== Pou2f2 POU domain, class 2, transcription factor 2 in Mus musculus ==

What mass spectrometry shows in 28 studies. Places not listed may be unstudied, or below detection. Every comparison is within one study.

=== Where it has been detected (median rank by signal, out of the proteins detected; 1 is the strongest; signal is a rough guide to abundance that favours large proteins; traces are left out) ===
- marginal zone B cells; no. 1900 of 4900 (1 study)
- splenic marginal zone B cells; no. 1900 of 4900 (1 study)
- spleen B cells; no. 2100 of 5900 (2 studies, 2000 to 2300)
- B cells; no. 2500 of 6800 (2 studies, 2300 to 2800)
- mini-oocytes; no. 2500 of 6000 (1 study)
- spleen; no. 3100 of 8300 (3 studies, 2700 to 5000)
- CD4+ T cells; no. 3200 of 6700 (4 studies, 2800 to 4500)
- microglia; no. 3300 of 7000 (5 studies, 1400 to 4200)
- CD8+ T cells; no. 3800 of 7500 (2 studies, 3500 to 4000)
- Th17 cells; no. 3500 of 6000 (1 study)
- activated B cells; no. 3900 of 7800 (2 studies, 3600 to 4300)
- spinal cord macrophages; no. 4600 of 8400 (1 study)
- cultured microglia; no. 4600 of 7000 (1 study)
- bone marrow-derived macrophages; no. 4400 of 6400 (2 studies, 4300 to 4500)
- blood progenitor cells; no. 5500 of 8300 (1 study)

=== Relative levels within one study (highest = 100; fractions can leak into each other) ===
- microglia 100, cultured microglia 39

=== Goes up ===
- TLR9 ligand added vs none, in wild-type B cells stimulated with anti-IgM and anti-CD40 [splenic CD23+ B cells from mice, purified and stimulated in vitro]: 1.7-fold (n=4)
- TLR9 ligand added vs none, in Rock1 knockout B cells stimulated with anti-IgM and anti-CD40 [splenic CD23+ B cells from mice, purified and stimulated in vitro]: 1.7-fold (n=4)
- LPS (10 ng/ml, 24 h) vs untreated [bone marrow-derived macrophages differentiated in vitro with M-CSF from C57BL/6J mice]: 1.9-fold (n=4)
- CD3/CD28 stimulation for 48 h vs not stimulated, Foxk1 knockout [CD8+ T cells from wild-type mice]: 1.8-fold (n=4)
- IgE and IL-33 vs untreated [cultured primary mouse mast cells]: quantified only in IgE + IL-33 (n=4)
- CpG vs mock [MutuDC dendritic cell line from mouse]: 2.4-fold (n=3)
- LPS vs untreated, in ROSA control knockout cells [RAW264.7-Dox-Cas9 mouse macrophage cells with Cas9 induced by doxycycline]: 1.8-fold (n=3)
- 4 weeks vs 1 week of age [spleen of C57BL/6J mice]: 2.1-fold (n=10)

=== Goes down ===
- activated vs naive [primary B cells from mouse lymph nodes]: 1.9-fold (n=3)
- anti-CD40 + IL-4 (40 h) vs naive [B cells purified from lymph nodes of adult C57BL/6 mice]: 3.5-fold (n=3)
- anti-IgM (40 h) vs naive [B cells purified from lymph nodes of adult C57BL/6 mice]: 1.7-fold (n=3)
- anti-IgM + anti-CD40 (40 h) vs naive [B cells purified from lymph nodes of adult C57BL/6 mice]: 2.5-fold (n=3)
- anti-IgM + anti-CD40 + IL-4 (40 h) vs naive [B cells purified from lymph nodes of adult C57BL/6 mice]: 3.8-fold (n=3)
- anti-IgM + IL-4 (40 h) vs naive [B cells purified from lymph nodes of adult C57BL/6 mice]: 2.9-fold (n=3)
- pathogenic Th2 (TSLP + anti-GITR) vs classical Th2 polarisation, in HDAC1 knockout cells [in vitro polarised CD4+ T cells from spleen and lymph nodes of mice]: 2.5-fold (n=4)